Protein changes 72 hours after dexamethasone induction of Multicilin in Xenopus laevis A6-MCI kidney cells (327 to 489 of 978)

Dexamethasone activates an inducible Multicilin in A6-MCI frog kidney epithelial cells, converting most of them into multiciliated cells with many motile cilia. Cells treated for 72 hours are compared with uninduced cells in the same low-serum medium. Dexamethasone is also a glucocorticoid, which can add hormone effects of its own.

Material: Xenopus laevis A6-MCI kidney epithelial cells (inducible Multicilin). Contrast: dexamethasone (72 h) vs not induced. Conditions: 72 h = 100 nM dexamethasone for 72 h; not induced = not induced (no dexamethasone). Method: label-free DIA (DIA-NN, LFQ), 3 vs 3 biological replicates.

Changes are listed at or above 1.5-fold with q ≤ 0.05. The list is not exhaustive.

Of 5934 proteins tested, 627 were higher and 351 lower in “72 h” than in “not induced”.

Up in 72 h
* tubb2, Tubulin beta-2 chain [P13602] — 2.8-fold, 3/3 agree
* lmo7.S, Uncharacterized protein LOC100037140 isoform X1 [A0A8J1MBW8] — 2.7-fold, 3/3 agree
* crip1.L, Cysteine-rich intestinal protein 1 [Q66L06] — 2.7-fold, 3/3 agree
* LOC108699905, G-protein-signaling modulator 1 isoform X1 [A0A8J1LPG1] — 2.7-fold, 3/3 agree
* gprc5cl1.L, G-protein coupled receptor family C group 5 member C isoform X1 [A0A1L8ETG6] — 2.6-fold, 3/3 agree
* kif3a.L, Kinesin-like protein [Q98TI1] — 2.6-fold, 3/3 agree
* nme4.S, Nucleoside diphosphate kinase [A0A8J0TY28] — 2.6-fold, 3/3 agree
* sri.L, LOC100037199 protein [A2VDA2] — 2.6-fold, 3/3 agree
* lgals3.L, Galectin [Q7ZSY1] — 2.6-fold, 3/3 agree
* slc25a22l.L, Mitochondrial glutamate carrier 1 [A0A1L8HDZ5] — 2.6-fold, 3/3 agree
* anxa1.2.S, Annexin [A0A1L8HP68] — 2.6-fold, 3/3 agree
* h2ax.L, Histone H2A [A0A1L8FLF8] — 2.6-fold, 3/3 agree
* coa7-b, Cytochrome c oxidase assembly factor 7B [Q5FWY3] — 2.5-fold, 3/3 agree
* dcdc2.S, Doublecortin domain-containing protein 2 isoform X1 [A0A8J1L537] — 2.5-fold, 3/3 agree
* daam1.S, Disheveled-associated activator of morphogenesis 1-A-like isoform X1 [A0A8J1LLG7] — 2.5-fold, 3/3 agree
* gjc1.L, Gap junction protein [Q8QFX7] — 2.5-fold, 3/3 agree
* ctnnal1.S, Alpha-catulin [Q6DEE3] — 2.5-fold, 3/3 agree
* rpap3, RNA polymerase II-associated protein 3 [Q6NU95] — 2.5-fold, 3/3 agree
* rfk.S, riboflavin kinase [Q7ZWQ3] — 2.5-fold, 3/3 agree
* LOC108714191, PDZ domain-containing protein GIPC1 isoform X1 [A0A1L8GLP7] — 2.5-fold, 3/3 agree
* nek1.L, Serine/threonine-protein kinase Nek1 isoform X3 [A0A8J1MUY7] — 2.5-fold, 3/3 agree
* tulp3.L, TUB like protein 3 L homeolog [Q6DEE2] — 2.5-fold, 3/3 agree
* slc1a5.L, Amino acid transporter [A0JPH6] — 2.5-fold, 3/3 agree
* cfap36, Cilia- and flagella-associated protein 36 [Q7T0S7] — 2.5-fold, 3/3 agree
* LOC108711189, SRSF protein kinase 2 isoform X1 [A0A1L8GZE0] — 2.4-fold, 3/3 agree
* LOC108701206, Centrosomal protein of 112 kDa-like isoform X1 [A0A8J0TLT0] — 2.4-fold, 3/3 agree
* pygm.S, Alpha-1,4 glucan phosphorylase [Q6INV9] — 2.4-fold, 3/3 agree
* msra.1.L, peptide-methionine (S)-S-oxide reductase [A0A1L8GCG0] — 2.4-fold, 3/3 agree
* rcc1.S, Regulator of chromosome condensation isoform X1 [A0A8J0UI60] — 2.4-fold, 3/3 agree
* sugt1.L, SGT1 homolog, MIS12 kinetochore complex assembly cochaperone L homeolog isoform X1 [A0A1L8HHK1] — 2.4-fold, 3/3 agree
* aldh18a1.L, Delta-1-pyrroline-5-carboxylate synthase [A0A8J1L4D8] — 2.4-fold, 3/3 agree
* krt19.L, Keratin 19 L homeolog isoform X1 [A0A8J0TRW3] — 2.3-fold, 3/3 agree
* akap7.L, A-kinase anchoring protein 7 L homeolog isoform X1 [A0A8J1KLI9] — 2.3-fold, 3/3 agree
* LOC108717095, PAS domain-containing serine/threonine-protein kinase isoform X1 [A0A8J0VDD8] — 2.3-fold, 3/3 agree
* pcsk9.S, Proprotein convertase subtilisin/kexin type 9 [A0A1L8GFZ0] — 2.3-fold, 3/3 agree
* LOC108718477, A-kinase anchor protein 9 isoform X1 [A0A8J1KZX0] — 2.3-fold, 3/3 agree
* fam151b.L, Uncharacterized protein LOC100137669 isoform X1 [A0A8J0UGW0] — 2.3-fold, 3/3 agree
* cep41-b, Centrosomal protein of 41 kDa B [A0JPH7] — 2.3-fold, 3/3 agree
* fgfbp1.S, Fibroblast growth factor binding protein 1 S homeolog precursor [Q640W8] — 2.3-fold, 3/3 agree
* aass.L, Aminoadipate-semialdehyde synthase L homeolog isoform X1 [A0A8J1MH27] — 2.3-fold, 3/3 agree
* cobll1.L, Cordon-bleu protein-like 1 isoform X1 [A0A8J0TW57] — 2.2-fold, 3/3 agree
* golm1.S, Golgi membrane protein 1 isoform X1 [A0A8J0U9J2] — 2.2-fold, 3/3 agree
* ldlr-b, Low-density lipoprotein receptor 2 [Q99088] — 2.2-fold, 3/3 agree
* ruvbl1.L, RuvB-like helicase [A0A1L8GPP7] — 2.2-fold, 3/3 agree
* kif9.S, Kinesin-like protein [A0A1L8FQB1] — 2.2-fold, 3/3 agree
* aadat.S, Kynurenine/alpha-aminoadipate aminotransferase, mitochondrial isoform X1 [A0A1L8HLG6] — 2.2-fold, 3/3 agree
* LOC108717228, Cytochrome P450 2K6 [A0A1L8GC81] — 2.2-fold, 3/3 agree
* macroh2a2.L, Core histone macro-H2A [Q7T0S0] — 2.2-fold, 3/3 agree
* hagh.L, Hydroxyacylglutathione hydrolase L homeolog isoform X1 [A0A1L8EYP2] — 2.2-fold, 3/3 agree
* h2a.zl1, Histone H2A.Z-like [P70094] — 2.2-fold, 3/3 agree
* heatr6, HEAT repeat-containing protein 6 [Q7ZY56] — 2.2-fold, 3/3 agree
* ppp2r3c.L, Serine/threonine-protein phosphatase 2A regulatory subunit B'' subunit gamma isoform X1 [A0A8J0T8H1] — 2.2-fold, 3/3 agree
* c11orf68.L, UPF0696 protein C11orf68 homolog [A0A1L8GK09] — 2.2-fold, 3/3 agree
* txndc9.L, Thioredoxin domain containing 9 L homeolog isoform X1 [A0A1L8HGV4] — 2.2-fold, 3/3 agree
* macroh2a2.S, Core histone macro-H2A [Q6GP69] — 2.2-fold, 3/3 agree

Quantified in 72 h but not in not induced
* cfap210.L, Coiled-coil domain-containing protein 173 [A0A1L8EW53] — 3/3 replicates
* dzank1.L, Double Zinc ribbon and Ankyrin repeat-containing protein 1 isoform X1 [A0A1L8G732] — 3/3 replicates
* LOC108701889, IQ domain-containing protein K [A0A8J0TPG0] — 3/3 replicates
* ccdc170.L, Coiled-coil domain-containing protein 170 [A0A1L8G7H6] — 3/3 replicates
* klhl9.L, Kelch-like protein 9 [A0A1L8F5V4] — 3/3 replicates
* armc3.L, Armadillo repeat-containing protein 3 [A0A1L8FVH4] — 3/3 replicates
* cep70.L, Centrosomal protein of 70 kDa [Q5HZ81] — 3/3 replicates
* dnai4, Dynein axonemal intermediate chain 4 [Q6GPB9] — 3/3 replicates
* naaa.L, ceramidase [Q66KI1] — 3/3 replicates
* spag17.L, Sperm-associated antigen 17 isoform X1 [A0A8J1M6N2] — 3/3 replicates
* dnah5.L, Dynein heavy chain 5, axonemal isoform X1 [A0A8J0VJF1] — 3/3 replicates
* gas8.S, Dynein regulatory complex subunit 4 [Q4KLW4] — 3/3 replicates
* cfap45.S, Cilia- and flagella-associated protein 45 [A0A8J0TNM4] — 3/3 replicates
* LOC108716634, Cilia- and flagella-associated protein 61 isoform X1 [A0A1L8G7Z5] — 3/3 replicates
* tekt3.S, Tektin [Q5M7C9] — 3/3 replicates
* ak8, Adenylate kinase 8 [Q5M7G4] — 3/3 replicates
* LOC121395681, IgGFc-binding protein-like isoform X1 [A0A8J1L9T3] — 3/3 replicates
* adprm.2.L, Manganese-dependent ADP-ribose/CDP-alcohol diphosphatase [A0A1L8EUV8] — 3/3 replicates
* LOC108715346, Coiled-coil domain-containing protein 157-like isoform X1 [A0A1L8I032] — 3/3 replicates
* saxo2.L, MGC84531 protein [Q6DCB9] — 3/3 replicates
* mak.L, Male germ cell associated kinase L homeolog isoform X1 [A0A1L8FXY5] — 3/3 replicates
* LOC108704211, Uncharacterized protein C16orf96 homolog isoform X1 [A0A8J0TWB4] — 3/3 replicates
* LOC108717279, Golgin subfamily A member 6-like protein 7 [A0A1L8GCH7] — 3/3 replicates
* pmfbp1.L, Polyamine-modulated factor 1-binding protein 1 isoform X1 [A0A1L8GL06] — 3/3 replicates
* tekt2.S, Tektin [A0A1L8H7K3] — 3/3 replicates
* ccdc181.L, Coiled-coil domain-containing protein 181 [A0A1L8HF80] — 3/3 replicates
* LOC108712533, EF-hand calcium-binding domain-containing protein 6 [A0A1L8GQC3] — 3/3 replicates
* ccdc191.L, Coiled-coil domain-containing protein 191 [A0A1L8HC24] — 3/3 replicates
* tekt3.L, Tektin [Q7T0V0] — 3/3 replicates
* ankrd65.L, Ankyrin repeat domain-containing protein 65 [A0A1L8FM50] — 3/3 replicates
* pih1d2.L, PIH1 domain-containing protein 2 [A0A1L8FLS6] — 3/3 replicates
* dcdc2b.L, Doublecortin domain-containing protein 2B isoform X1 [A0A1L8HFK7] — 3/3 replicates
* prxl2c.S, LOC100049742 protein [A5D8L9] — 3/3 replicates
* LOC108706776, Dynein heavy chain 6, axonemal [A0A8J0U7Q4] — 3/3 replicates
* LOC108707797, Cilia- and flagella-associated protein 91 [A0A8J1M8F7] — 3/3 replicates
* cfap44.L, Cilia- and flagella-associated protein 44 [A0A1L8HBU3] — 3/3 replicates
* odad3.L, Outer Dynein arm-docking complex subunit 3 isoform X1 [A0A8J0U995] — 3/3 replicates
* LOC108699929, Coiled-coil domain-containing protein 180 isoform X1 [A0A1L8F1A1] — 3/3 replicates
* rsph10b.S, Radial spoke head 10 homolog B [A0A8J1M061] — 3/3 replicates
* LOC108711002, Coiled-coil domain-containing protein 87-like isoform X1 [A0A8J1MKB1] — 3/3 replicates
* lrrc45.L, Leucine-rich repeat-containing protein 45 isoform X1 [A0A1L8ETB8] — 3/3 replicates
* cfap46.L, Cilia- and flagella-associated protein 46 isoform X1 [A0A8J0T9Q4] — 3/3 replicates
* casz1.S, Zinc finger protein castor homolog 1 isoform X1 [A0A1L8FF84] — 3/3 replicates
* LOC108708385, Cilia- and flagella-associated protein 47 isoform X1 [A0A8J1M9K2] — 3/3 replicates
* LOC121400068, Uncharacterized protein LOC121400068 isoform X1 [A0A8J1MBD5] — 3/3 replicates
* ttc8.L, Tetratricopeptide repeat protein 8 isoform X1 [A0A1L8F9F6] — 3/3 replicates
* c2cd3.S, C2 domain-containing protein 3 [A0A1L8HB94] — 3/3 replicates
* LOC108701297, Cilia- and flagella-associated protein 65 isoform X1 [A0A1L8EVN1] — 3/3 replicates
* ttc6.L, Uncharacterized protein ttc6.L [A0A1L8FAQ5] — 3/3 replicates
* trim32l.S, Uncharacterized protein trim32l.S [A0A1L8HBJ9] — 3/3 replicates
* dnah10.L, Dynein heavy chain 10, axonemal isoform X1 [A0A8J1L1A4] — 3/3 replicates
* ttc21b, Tetratricopeptide repeat protein 21B [Q6INC1] — 3/3 replicates
* rsph14.L, Radial spoke head 14 homolog [A0A1L8I0A3] — 3/3 replicates
* mycbpap.L, MGC130930 protein [Q32NR1] — 3/3 replicates

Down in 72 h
* mcm2, DNA replication licensing factor mcm2 [P55861] — 2-fold, 3/3 agree
* met.L, Hepatocyte growth factor receptor [A0A8J1MGE9] — 2-fold, 2/2 agree
* gas7.L, Gas7 protein [A0JPG4] — 2-fold, 3/3 agree
* pcdh1.L, Protocadherin-1 isoform X1 [A0A1L8GX95] — 2-fold, 3/3 agree
* cfp.L, Complement factor properdin L homeolog precursor [Q6DCS2] — 1.9-fold, 3/3 agree
* osbpl8.L, Oxysterol-binding protein [A0A8J1MKK2] — 1.9-fold, 3/3 agree
* LOC108695407, Ribonucleoside-diphosphate reductase subunit M2 B [A0A1L8FTL6] — 1.9-fold, 3/3 agree
* piezo1.S, Piezo-type mechanosensitive ion channel component 1 isoform X1 [A0A8J0V649] — 1.9-fold, 3/3 agree
* samd4a, Protein Smaug homolog 1 [Q5FWP2] — 1.9-fold, 3/3 agree
* dhcr7.L, 7-dehydrocholesterol reductase L homeolog isoform X1 [A0A1L8GIE0] — 1.9-fold, 3/3 agree
* rnaseh2c.L, Ribonuclease H2 subunit C [A0A1L8GJX5] — 1.9-fold, 3/3 agree
* LOC108719445, 1-phosphatidylinositol 4,5-bisphosphate phosphodiesterase gamma [A0A8J1KZ80] — 1.9-fold, 3/3 agree
* nsmaf.L, Protein FAN isoform X1 [A0A1L8FZ18] — 1.9-fold, 3/3 agree
* slc7a8.L, Slc7a8-prov protein [Q7ZTM3] — 1.9-fold, 3/3 agree
* rrbp1.L, Ribosome-binding protein 1 isoform X1 [A0A8J1KL50] — 1.9-fold, 3/3 agree
* timp-1.S, Metalloproteinase inhibitor 1 [A0A1L8F0K6] — 1.9-fold, 3/3 agree
* LOC121402185, Interleukin-17 receptor E-like [A0A8J1MRR5] — 1.9-fold, 3/3 agree
* epcam.S, Epithelial cell adhesion molecule S homeolog [Q6DCY7] — 1.9-fold, 3/3 agree
* gltp-a, Glycolipid transfer protein A [Q63ZQ3] — 1.9-fold, 3/3 agree
* slc6a14.2.L, MGC81479 protein [Q6NTW9] — 1.9-fold, 3/3 agree
* LOC108718208, Alpha-1,4-N-acetylglucosaminyltransferase [A0A1L8G556] — 1.9-fold, 3/3 agree
* ncapd2, Condensin complex subunit 1 [Q9YHY6] — 1.9-fold, 3/3 agree
* ppm1j.L, Protein phosphatase 1H isoform X1 [A0A1L8HF06] — 1.9-fold, 3/3 agree
* glipr2.L, GLI pathogenesis-related 2 L homeolog isoform X1 [A0A8J0T8Z1] — 1.9-fold, 3/3 agree
* tubb6.L, Tubulin beta chain [Q4KLE9] — 1.9-fold, 3/3 agree
* LOC108711672, Protein transport protein Sec31A isoform X1 [A0A8J1N0T5] — 1.9-fold, 3/3 agree
* pik3cb.L, phosphatidylinositol-4,5-bisphosphate 3-kinase [A0A1L8GB27] — 1.8-fold, 3/3 agree
* prss16.L, MGC85068 protein [Q5HZ74] — 1.8-fold, 3/3 agree
* LOC108696552, Golgi integral membrane protein 4 isoform X1 [A0A1L8FM38] — 1.8-fold, 3/3 agree
* dynlt3.L, Dynein light chain Tctex-type 3 L homeolog [Q640E7] — 1.8-fold, 3/3 agree
* ppp1r9a.S, Neurabin-1 isoform X1 [A0A1L8FQZ9] — 1.8-fold, 3/3 agree
* n4bp3-a, NEDD4-binding protein 3-A [A0A1L8GXY6] — 1.8-fold, 3/3 agree
* creld2-b, Cysteine-rich with EGF-like domain protein 2-B [Q4V7M2] — 1.8-fold, 3/3 agree
* LOC108713781, CD59 glycoprotein [A0A1L8GIU9] — 1.8-fold, 3/3 agree
* mcm4-b, DNA replication licensing factor mcm4-B [P30664] — 1.8-fold, 3/3 agree
* osbpl8.S, Oxysterol-binding protein [A0A8J0URE1] — 1.8-fold, 3/3 agree
* cd63.S, Tetraspanin [Q7SY95] — 1.8-fold, 3/3 agree
* scd.L, Acyl-CoA desaturase [A2RRT2] — 1.8-fold, 3/3 agree
* parp14.3.L, Protein mono-ADP-ribosyltransferase PARP14 isoform X1 [A0A1L8HXV4] — 1.8-fold, 3/3 agree
* nasp.L, Uncharacterized protein LOC734974 isoform X1 [A0A8J0V3J4] — 1.8-fold, 3/3 agree
* smtn.L, Smoothelin isoform X1 [A0A8J0U6N7] — 1.8-fold, 3/3 agree
* LOC108699444, E3 ubiquitin-protein ligase RNF213 isoform X1 [A0A8J1LJB5] — 1.8-fold, 3/3 agree
* slc7a8.S, MGC53111 protein [Q7ZWV7] — 1.8-fold, 3/3 agree
* ica1.S, Islet cell autoantigen 1 S homeolog isoform X1 [A0A8J1L0I8] — 1.8-fold, 3/3 agree
* MGC52622, MGC52622 protein [Q801P2] — 1.8-fold, 3/3 agree
* capn5.L, Calpain 5 L homeolog [Q7ZWK6] — 1.8-fold, 3/3 agree
* ncapg, Condensin complex subunit 3 [Q9YHB5] — 1.8-fold, 3/3 agree
* actn2.S, Actinin alpha 2 S homeolog [Q6IP14] — 1.8-fold, 2/2 agree
* palm2akap2.L, Palm2-akap2 protein L homeolog isoform X1 [A0A8J1MJC8] — 1.8-fold, 3/3 agree
* LOC108703558, Kinesin-like protein KIF1C [A0A8J0U5C6] — 1.8-fold, 3/3 agree
* gsta1.L, glutathione transferase [A0A8J0V488] — 1.8-fold, 3/3 agree
* nrm, Nurim [Q6GNM0] — 1.8-fold, 3/3 agree
* cic.L, protein capicua homolog isoform X1 [A0A8J0TCX3] — 1.8-fold, 3/3 agree
* hdac4.S, Histone deacetylase [A0A8J1M087] — 1.8-fold, 3/3 agree